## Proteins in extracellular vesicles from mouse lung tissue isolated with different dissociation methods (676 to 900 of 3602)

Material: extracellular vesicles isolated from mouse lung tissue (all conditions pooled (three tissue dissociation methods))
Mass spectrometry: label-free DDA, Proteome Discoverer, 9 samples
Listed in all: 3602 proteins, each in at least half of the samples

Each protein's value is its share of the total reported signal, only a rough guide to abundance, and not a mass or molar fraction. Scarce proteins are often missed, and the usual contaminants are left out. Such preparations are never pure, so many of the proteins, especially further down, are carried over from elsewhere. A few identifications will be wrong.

gene	protein id	name	amount (%)	detected in	usual location
Atl3	Q91YH5	Atlastin-3	0.017	9/9	endoplasmic reticulum
Plg	P20918	Plasminogen	0.017	9/9	secreted
Eml2	Q7TNG5	Echinoderm microtubule-associated protein-like 2	0.017	9/9	cytoplasm and cytoskeleton
Kpnb1	P70168	Importin subunit beta-1	0.017	9/9	cytoplasm and nucleus
Abcb1a	P21447	ATP-dependent translocase ABCB1	0.017	9/9	cell membrane and apical cell membrane
Coro1c	Q9WUM4	Coronin-1C	0.017	9/9	cell membrane and cell projection
Galnt2	Q6PB93	Polypeptide N-acetylgalactosaminyltransferase 2	0.017	9/9	Golgi and secreted
Prdx4	O08807	Peroxiredoxin-4	0.017	9/9	cytoplasm and endoplasmic reticulum
Mdh2	P08249	Malate dehydrogenase, mitochondrial	0.017	9/9	mitochondrion
Dnpep	Q9Z2W0	Aspartyl aminopeptidase	0.017	9/9	cytoplasm
Epcam	Q99JW5	Epithelial cell adhesion molecule	0.017	9/9	lateral cell membrane and cell junction
Tpm1	P58771	Tropomyosin alpha-1 chain	0.016	9/9	cytoplasm and cytoskeleton
Ces1f	Q91WU0	Carboxylesterase 1F	0.016	8/9	lipid droplet and cytoplasm
Tppp3	Q9CRB6	Tubulin polymerization-promoting protein family member 3	0.016	9/9	cytoplasm and cytoskeleton
Psmb3	Q9R1P1	Proteasome subunit beta type-3	0.016	9/9	cytoplasm and nucleus
Ano1	Q8BHY3	Anoctamin-1	0.016	9/9	apical cell membrane and presynapse
Ctsd	P18242	Cathepsin D	0.016	9/9	lysosome and melanosome
Gdpd1	Q9CRY7	Lysophospholipase D GDPD1	0.016	9/9	cytoplasm and membrane
Rock1	P70335	Rho-associated protein kinase 1	0.016	9/9	cytoplasm and cytoskeleton
Plvap	Q91VC4	Plasmalemma vesicle-associated protein	0.016	9/9	cell membrane and membrane
Clta	O08585	Clathrin light chain A	0.016	9/9	cytoplasmic vesicle membrane and membrane
Porcn	Q9JJJ7	Protein-serine O-palmitoleoyltransferase porcupine	0.016	9/9	endoplasmic reticulum
Sptlc1	O35704	Serine palmitoyltransferase 1	0.016	9/9	endoplasmic reticulum
Ldhb	P16125	L-lactate dehydrogenase B chain	0.016	9/9	cytoplasm and mitochondrion
Lman2l	P59481	VIP36-like protein	0.016	9/9	endoplasmic reticulum and Golgi
Rpl35a	O55142	Large ribosomal subunit protein eL33	0.016	9/9	cytoplasm
Acot7	Q91V12	Cytosolic acyl coenzyme A thioester hydrolase	0.016	9/9	cytoplasm and cytosol
Arpc1b	Q9WV32	Actin-related protein 2/3 complex subunit 1B	0.016	9/9	cytoplasm and cytoskeleton
Abca3	Q8R420	Phospholipid-transporting ATPase ABCA3	0.016	9/9	endosome and multivesicular body membrane
Daam1	Q8BPM0	Disheveled-associated activator of morphogenesis 1	0.016	9/9	cytoplasm and cytoskeleton
Rab6a	P35279	Ras-related protein Rab-6A	0.016	9/9	Golgi and cytoplasmic vesicle
Cr1l	Q64735	Complement component receptor 1-like protein	0.016	9/9	membrane
Faah	O08914	Fatty-acid amide hydrolase 1	0.016	9/9	endoplasmic reticulum and Golgi
Gpi	P06745	Glucose-6-phosphate isomerase	0.016	9/9	cytoplasm and secreted
Aimp1	P31230	Aminoacyl tRNA synthase complex-interacting multifunctional protein 1	0.016	9/9	nucleus and cytoplasm
Rpl10a	P53026	Large ribosomal subunit protein uL1	0.016	9/9	cytoplasm
Entpd2	O55026	Ectonucleoside triphosphate diphosphohydrolase 2	0.016	9/9	cell membrane
Itga4	Q00651	Integrin alpha-4	0.016	9/9	membrane
Poglut3	G5E897	Protein O-glucosyltransferase 3	0.016	9/9	endoplasmic reticulum
Hnrnpa3	Q8BG05	Heterogeneous nuclear ribonucleoprotein A3	0.016	9/9	nucleus
Esam	Q925F2	Endothelial cell-selective adhesion molecule	0.016	9/9	cell junction and adherens junction
Rdh11	Q9QYF1	Retinol dehydrogenase 11	0.016	9/9	endoplasmic reticulum
Pcca	Q91ZA3	Propionyl-CoA carboxylase alpha chain, mitochondrial	0.016	9/9	mitochondrion
Atp5f1c	Q91VR2	ATP synthase F(1) complex subunit gamma, mitochondrial	0.015	9/9	mitochondrion
Gys1	Q9Z1E4	Glycogen [starch] synthase, muscle	0.015	9/9	
Agpat2	Q8K3K7	1-acyl-sn-glycerol-3-phosphate acyltransferase beta	0.015	9/9	endoplasmic reticulum
Apoe	P08226	Apolipoprotein E	0.015	9/9	secreted and extracellular space
Dip2b	Q3UH60	Disco-interacting protein 2 homolog B	0.015	9/9	cell projection and dendrite
Psmd3	P14685	26S proteasome non-ATPase regulatory subunit 3	0.015	9/9	
Cdh1	P09803	Cadherin-1	0.015	9/9	cell junction and adherens junction
Cd63	P41731	CD63 antigen	0.015	9/9	cell membrane and lysosome
Ano6	Q6P9J9	Anoctamin-6	0.015	9/9	cell membrane
Etfdh	Q921G7	Electron transfer flavoprotein-ubiquinone oxidoreductase, mitochondrial	0.015	9/9	mitochondrion
Dcxr	Q91X52	L-xylulose reductase	0.015	9/9	membrane and apical cell membrane
H2bc21	Q64524	Histone H2B type 2-E	0.015	9/9	nucleus and chromosome
Stxbp1	O08599	Syntaxin-binding protein 1	0.015	9/9	cytoplasm and cytosol
Tmed5	Q9CXE7	Transmembrane emp24 domain-containing protein 5	0.015	9/9	endoplasmic reticulum and Golgi
Asph	Q8BSY0	Aspartyl/asparaginyl beta-hydroxylase	0.015	9/9	endoplasmic reticulum and sarcoplasmic reticulum membrane
Reep5	Q60870	Receptor expression-enhancing protein 5	0.015	9/9	endoplasmic reticulum and sarcoplasmic reticulum membrane
Ahcyl2	Q68FL4	Putative adenosylhomocysteinase 3	0.015	9/9	cytoplasm and microsome
Huwe1	Q7TMY8	E3 ubiquitin-protein ligase HUWE1	0.015	9/9	cytoplasm and nucleus
Vwf	Q8CIZ8	von Willebrand factor	0.015	9/9	secreted and extracellular space
Agpat4	Q8K4X7	1-acyl-sn-glycerol-3-phosphate acyltransferase delta	0.015	9/9	endoplasmic reticulum
Uap1l1	Q3TW96	UDP-N-acetylhexosamine pyrophosphorylase-like protein 1	0.015	9/9	
Oplah	Q8K010	5-oxoprolinase	0.015	9/9	cytoplasm and cytosol
H2-K1	P01901	H-2 class I histocompatibility antigen, K-B alpha chain	0.015	9/9	membrane
Qars1	Q8BML9	Glutamine--tRNA ligase	0.015	9/9	cytoplasm and cytosol
Cab39	Q06138	Calcium-binding protein 39	0.015	9/9	cytoplasm
Gars1	Q9CZD3	Glycine--tRNA ligase	0.015	9/9	cytoplasm and mitochondrion
Septin2	P42208	Septin-2	0.015	9/9	cytoplasm and cytoskeleton
Hspa4	Q61316	Heat shock 70 kDa protein 4	0.015	9/9	cytoplasm
Pde5a	Q8CG03	cGMP-specific 3',5'-cyclic phosphodiesterase	0.015	9/9	
Sec11a	Q9R0P6	Signal peptidase complex catalytic subunit SEC11A	0.015	9/9	endoplasmic reticulum
Uba2	Q9Z1F9	SUMO-activating enzyme subunit 2	0.015	9/9	cytoplasm and nucleus
Capn6	O35646	Calpain-6	0.015	9/9	cytoplasm and perinuclear region
Eloc	P83940	Elongin-C	0.015	9/9	nucleus
Prkcd	P28867	Protein kinase C delta type	0.015	9/9	cytoplasm and perinuclear region
Dnajc5	P60904	DnaJ homolog subfamily C member 5	0.015	9/9	cytoplasm and cytosol
Lin7c	O88952	Protein lin-7 homolog C	0.015	9/9	cell membrane and basolateral cell membrane
Plxna1	P70206	Plexin-A1	0.015	9/9	cell membrane
Ppp3ca	P63328	Protein phosphatase 3 catalytic subunit alpha	0.015	9/9	cytoplasm and cell membrane
Bst2	Q8R2Q8	Bone marrow stromal antigen 2	0.015	9/9	Golgi and cell membrane
Stxbp3	Q60770	Syntaxin-binding protein 3	0.015	9/9	cytoplasm and cytosol
Zzef1	Q5SSH7	Zinc finger ZZ-type and EF-hand domain-containing protein 1	0.015	9/9	
Fhod1	Q6P9Q4	FH1/FH2 domain-containing protein 1	0.015	9/9	cytoplasm and cytosol
Samhd1	Q60710	Deoxynucleoside triphosphate triphosphohydrolase SAMHD1	0.014	9/9	nucleus and chromosome
Arhgdia	Q99PT1	Rho GDP-dissociation inhibitor 1	0.014	9/9	cytoplasm
Rps16	P14131	Small ribosomal subunit protein uS9	0.014	9/9	cytoplasm and nucleus
Ptpn11	P35235	Tyrosine-protein phosphatase non-receptor type 11	0.014	9/9	cytoplasm
Nedd4	P46935	E3 ubiquitin-protein ligase NEDD4	0.014	9/9	cytoplasm and nucleus
Dctn1	O08788	Dynactin subunit 1	0.014	9/9	cytoplasm and cytoskeleton
Idh1	O88844	Isocitrate dehydrogenase [NADP] cytoplasmic	0.014	9/9	cytoplasm and cytosol
Fmo5	P97872	Flavin-containing monooxygenase 5	0.014	9/9	microsome membrane and endoplasmic reticulum
Gspt1	Q8R050	Eukaryotic peptide chain release factor GTP-binding subunit ERF3A	0.014	9/9	
Exoc1	Q8R3S6	Exocyst complex component 1	0.014	9/9	midbody and midbody ring
Psma5	Q9Z2U1	Proteasome subunit alpha type-5	0.014	9/9	cytoplasm and nucleus
Gclc	P97494	Glutamate--cysteine ligase catalytic subunit	0.014	9/9	
Sfpq	Q8VIJ6	Splicing factor, proline- and glutamine-rich	0.014	9/9	nucleus and cytoplasm
Psmb10	O35955	Proteasome subunit beta type-10	0.014	9/9	cytoplasm and nucleus
Cyp20a1	Q8BKE6	Cytochrome P450 20A1	0.014	9/9	membrane
Sftpd	P50404	Pulmonary surfactant-associated protein D	0.014	9/9	secreted and extracellular space
Itga6	Q61739	Integrin alpha-6	0.014	9/9	cell membrane
Ncald	Q91X97	Neurocalcin-delta	0.014	9/9	
Emc2	Q9CRD2	ER membrane protein complex subunit 2	0.014	9/9	endoplasmic reticulum
Etfb	Q9DCW4	Electron transfer flavoprotein subunit beta	0.014	7/9	mitochondrion
Prdx5	P99029	Peroxiredoxin-5, mitochondrial	0.014	9/9	mitochondrion and cytoplasm
Cox5a	P12787	Cytochrome c oxidase subunit 5A, mitochondrial	0.014	9/9	mitochondrion
Pa2g4	P50580	Proliferation-associated protein 2G4	0.014	9/9	cytoplasm and nucleus
Pgam1	Q9DBJ1	Phosphoglycerate mutase 1	0.014	9/9	
Eng	Q63961	Endoglin	0.014	9/9	cell membrane
Ap3b1	Q9Z1T1	AP-3 complex subunit beta-1	0.014	9/9	cytoplasmic vesicle and clathrin-coated vesicle membrane
Cd151	O35566	CD151 antigen	0.014	9/9	cell membrane
Psmc5	P62196	26S proteasome regulatory subunit 8	0.014	9/9	cytoplasm and nucleus
Oat	P29758	Ornithine aminotransferase, mitochondrial	0.014	9/9	mitochondrion
Ubr1	O70481	E3 ubiquitin-protein ligase UBR1	0.014	9/9	cytoplasm and cytosol
Itgb5	O70309	Integrin beta-5	0.014	9/9	cell membrane
Esd	Q9R0P3	S-formylglutathione hydrolase	0.014	9/9	cytoplasm and cytoplasmic vesicle
Fermt3	Q8K1B8	Fermitin family homolog 3	0.014	9/9	cell projection and podosome
Cnpy2	Q9QXT0	Protein canopy homolog 2	0.014	9/9	endoplasmic reticulum
H2-Aa	P14434	H-2 class II histocompatibility antigen, A-B alpha chain	0.014	9/9	membrane
Zc3hav1	Q3UPF5	Zinc finger CCCH-type antiviral protein 1	0.014	9/9	cytoplasm and nucleus
Megf6	Q80V70	Multiple epidermal growth factor-like domains protein 6	0.014	6/9	secreted
Dnaja2	Q9QYJ0	DnaJ homolog subfamily A member 2	0.014	9/9	membrane
Rps3a	P97351	Small ribosomal subunit protein eS1	0.014	9/9	cytoplasm and nucleus
Rab35	Q6PHN9	Ras-related protein Rab-35	0.014	9/9	cell membrane and membrane
Atxn2l	Q7TQH0	Ataxin-2-like protein	0.014	9/9	membrane and cytoplasm
Tns3	Q5SSZ5	Tensin-3	0.014	9/9	cell junction and focal adhesion
Aqp1	Q02013	Aquaporin-1	0.014	9/9	cell membrane
Polr2b	Q8CFI7	DNA-directed RNA polymerase II subunit RPB2	0.014	9/9	nucleus
Vps53	Q8CCB4	Vacuolar protein sorting-associated protein 53 homolog	0.014	6/9	Golgi and endosome membrane
Lcp1	Q61233	Plastin-2	0.014	9/9	cytoplasm and cytoskeleton
Diaph2	O70566	Protein diaphanous homolog 2	0.013	9/9	
Myh6	Q02566	Myosin-6	0.013	9/9	cytoplasm and myofibril
Tecpr1	Q80VP0	Tectonin beta-propeller repeat-containing protein 1	0.013	9/9	cytoplasmic vesicle and autophagosome membrane
Ap1b1	O35643	AP-1 complex subunit beta-1	0.013	9/9	cytoplasmic vesicle and clathrin-coated vesicle membrane
Pakap	O54931	PALM2-AKAP2 fusion protein	0.013	9/9	apical cell membrane
Eif5a	P63242	Eukaryotic translation initiation factor 5A-1	0.013	9/9	cytoplasm and nucleus
Basp1	Q91XV3	Brain acid soluble protein 1	0.013	9/9	cell membrane and cell projection
Gnai3	Q9DC51	Guanine nucleotide-binding protein G(i) subunit alpha-3	0.013	9/9	cytoplasm and cell membrane
Srl	Q7TQ48	Sarcalumenin	0.013	8/9	sarcoplasmic reticulum lumen and sarcoplasmic reticulum membrane
Eif3l	Q8QZY1	Eukaryotic translation initiation factor 3 subunit L	0.013	9/9	cytoplasm
Snx17	Q8BVL3	Sorting nexin-17	0.013	9/9	cytoplasm and early endosome
Rps6ka3	P18654	Ribosomal protein S6 kinase alpha-3	0.013	9/9	nucleus and cytoplasm
Etfa	Q99LC5	Electron transfer flavoprotein subunit alpha, mitochondrial	0.013	9/9	mitochondrion
Sec14l2	Q99J08	SEC14-like protein 2	0.013	9/9	cytoplasm and nucleus
Erp29	P57759	Endoplasmic reticulum resident protein 29	0.013	9/9	endoplasmic reticulum and melanosome
Eppk1	Q8R0W0	Epiplakin	0.013	9/9	cytoplasm and cytoskeleton
Ero1a	Q8R180	ERO1-like protein alpha	0.013	9/9	endoplasmic reticulum and Golgi
Bzw1	Q9CQC6	eIF5-mimic protein 2	0.013	9/9	
Psmc3	O88685	26S proteasome regulatory subunit 6A	0.013	9/9	cytoplasm and nucleus
Slc6a14	Q9JMA9	Sodium- and chloride-dependent neutral and basic amino acid transporter B(0+)	0.013	9/9	membrane and apical cell membrane
Sub1	P11031	Activated RNA polymerase II transcriptional coactivator p15	0.013	9/9	nucleus
Ttn	A2ASS6	Titin	0.013	9/9	cytoplasm and nucleus
Insr	P15208	Insulin receptor	0.013	9/9	cell membrane and recycling endosome membrane
Samd9l	Q69Z37	Sterile alpha motif domain-containing protein 9-like	0.013	9/9	early endosome and mitochondrion
Dync1li1	Q8R1Q8	Cytoplasmic dynein 1 light intermediate chain 1	0.013	9/9	cytoplasm and chromosome
Ddx3x	Q62167	ATP-dependent RNA helicase DDX3X	0.013	9/9	cell membrane and nucleus
Hsd17b10	O08756	3-hydroxyacyl-CoA dehydrogenase type-2	0.013	9/9	mitochondrion
Hadhb	Q99JY0	Trifunctional enzyme subunit beta, mitochondrial	0.013	9/9	mitochondrion and endoplasmic reticulum
Tpi1	P17751	Triosephosphate isomerase	0.013	9/9	cytoplasm
Galk1	Q9R0N0	Galactokinase	0.013	9/9	
Dnm1l	Q8K1M6	Dynamin-1-like protein	0.013	9/9	cytoplasm and cytosol
Yes1	Q04736	Tyrosine-protein kinase Yes	0.013	9/9	cell membrane and cytoplasm
Ctnnd1	P30999	Catenin delta-1	0.013	9/9	cell junction and adherens junction
Epha2	Q03145	Ephrin type-A receptor 2	0.013	9/9	cell membrane and cell projection
Emb	P21995	Embigin	0.013	9/9	cell membrane and synapse
G6pdx	Q00612	Glucose-6-phosphate 1-dehydrogenase X	0.013	9/9	cytoplasm and cytosol
Adgrf5	G5E8Q8	Adhesion G protein-coupled receptor F5	0.013	9/9	cell membrane
Ndufs1	Q91VD9	NADH-ubiquinone oxidoreductase 75 kDa subunit, mitochondrial	0.013	9/9	mitochondrion
Nrp1	P97333	Neuropilin-1	0.013	9/9	mitochondrion and cell membrane
Fkbp9	Q9Z247	Peptidyl-prolyl cis-trans isomerase FKBP9	0.013	8/9	endoplasmic reticulum
Top1	Q04750	DNA topoisomerase 1	0.013	9/9	nucleus and nucleolus
Arfgef1	G3X9K3	Brefeldin A-inhibited guanine nucleotide-exchange protein 1	0.013	9/9	cytoplasm and perinuclear region
Dbt	P53395	Lipoamide acyltransferase component of branched-chain alpha-keto acid dehydrogenase complex, mitochondrial	0.013	9/9	mitochondrion
Gstt3	Q99L20	Glutathione S-transferase theta-3	0.013	9/9	cytoplasm
Ttc38	A3KMP2	Tetratricopeptide repeat protein 38	0.013	9/9	
Prxl2a	Q9CYH2	Peroxiredoxin-like 2A	0.013	9/9	cytoplasm and secreted
Rpl14	Q9CR57	Large ribosomal subunit protein eL14	0.013	9/9	cytoplasm
Cd34	Q64314	Hematopoietic progenitor cell antigen CD34	0.013	9/9	membrane
Ces1	Q8VCC2	Liver carboxylesterase 1	0.013	9/9	endoplasmic reticulum and cytoplasm
Kif5b	Q61768	Kinesin-1 heavy chain	0.012	9/9	cytoplasm and cytoskeleton
Rpl7a	P12970	Large ribosomal subunit protein eL8	0.012	9/9	cytoplasm
Mapk1	P63085	Mitogen-activated protein kinase 1	0.012	9/9	cytoplasm and cytoskeleton
Tjp1	P39447	Tight junction protein 1	0.012	9/9	cell membrane and cell junction
Rrm1	P07742	Ribonucleoside-diphosphate reductase large subunit	0.012	9/9	cytoplasm
Plscr1	Q9JJ00	Phospholipid scramblase 1	0.012	9/9	cell membrane and nucleus
Pon2	Q62086	Serum paraoxonase/arylesterase 2	0.012	9/9	membrane
Ist1	Q9CX00	IST1 homolog	0.012	9/9	cytoplasmic vesicle and cytoplasm
Flot1	O08917	Flotillin-1	0.012	9/9	cell membrane and endosome
Plcd1	Q8R3B1	1-phosphatidylinositol 4,5-bisphosphate phosphodiesterase delta-1	0.012	9/9	
Psmd6	Q99JI4	26S proteasome non-ATPase regulatory subunit 6	0.012	9/9	
Otud7b	B2RUR8	OTU domain-containing protein 7B	0.012	9/9	cytoplasm and nucleus
Cfh	P06909	Complement factor H	0.012	9/9	secreted
Gfpt1	P47856	Glutamine--fructose-6-phosphate aminotransferase [isomerizing] 1	0.012	9/9	
Lgals3bp	Q07797	Galectin-3-binding protein	0.012	9/9	secreted and extracellular space
Vamp8	O70404	Vesicle-associated membrane protein 8	0.012	9/9	lysosome and late endosome membrane
Pald1	P70261	Paladin	0.012	9/9	cytoplasm and cytosol
Dlst	Q9D2G2	Dihydrolipoyllysine-residue succinyltransferase component of 2-oxoglutarate dehydrogenase complex, mitochondrial	0.012	9/9	mitochondrion and nucleus
Kars1	Q99MN1	Lysine--tRNA ligase	0.012	9/9	cytoplasm and cytosol
Sorcs2	Q9EPR5	VPS10 domain-containing receptor SorCS2	0.012	9/9	cell membrane and cell projection
Hspa12b	Q9CZJ2	Heat shock 70 kDa protein 12B	0.012	9/9	
Dlat	Q8BMF4	Dihydrolipoyllysine-residue acetyltransferase component of pyruvate dehydrogenase complex, mitochondrial	0.012	9/9	mitochondrion
Magt1	Q9CQY5	Dolichyl-diphosphooligosaccharide--protein glycosyltransferase subunit MAGT1	0.012	9/9	cell membrane and endoplasmic reticulum
Ddb1	Q3U1J4	DNA damage-binding protein 1	0.012	9/9	cytoplasm and nucleus
Aldh4a1	Q8CHT0	Delta-1-pyrroline-5-carboxylate dehydrogenase, mitochondrial	0.012	9/9	mitochondrion
Sec14l4	Q8R0F9	SEC14-like protein 4	0.012	9/9	
Rap2c	Q8BU31	Ras-related protein Rap-2c	0.012	9/9	cytoplasm and recycling endosome membrane
Psmd1	Q3TXS7	26S proteasome non-ATPase regulatory subunit 1	0.012	9/9	
Ngp	O08692	Neutrophilic granule protein	0.012	9/9	secreted and cytoplasmic granule
Ap2s1	P62743	AP-2 complex subunit sigma	0.012	9/9	cell membrane and membrane
Dync1i2	O88487	Cytoplasmic dynein 1 intermediate chain 2	0.012	9/9	cytoplasm and cytoskeleton
Rpl3	P27659	Large ribosomal subunit protein uL3	0.012	9/9	nucleus and nucleolus
Fgb	Q8K0E8	Fibrinogen beta chain	0.012	9/9	secreted
Prkg1	P0C605	cGMP-dependent protein kinase 1	0.012	9/9	cytoplasm
Rps25	P62852	Small ribosomal subunit protein eS25	0.012	9/9	cytoplasm
Sec31a	Q3UPL0	Protein transport protein Sec31A	0.012	9/9	cytoplasm and cytoplasmic vesicle
Endod1	Q8C522	Endonuclease domain-containing 1 protein	0.012	9/9	secreted
Ptms	Q9D0J8	Parathymosin	0.012	9/9	
Eif3f	Q9DCH4	Eukaryotic translation initiation factor 3 subunit F	0.012	9/9	cytoplasm
Clic3	Q9D7P7	Chloride intracellular channel protein 3	0.012	9/9	nucleus and membrane
Cpt1a	P97742	Carnitine O-palmitoyltransferase 1, liver isoform	0.012	9/9	mitochondrion
Hook2	Q7TMK6	Protein Hook homolog 2	0.012	9/9	cytoplasm and cytoskeleton
Akr1a1	Q9JII6	Aldo-keto reductase family 1 member A1	0.012	9/9	cytoplasm and cytosol
Atp6v0d1	P51863	V-type proton ATPase subunit d 1	0.012	9/9	membrane and lysosome
Slc30a7	Q9JKN1	Zinc transporter 7	0.012	9/9	Golgi and cytoplasmic vesicle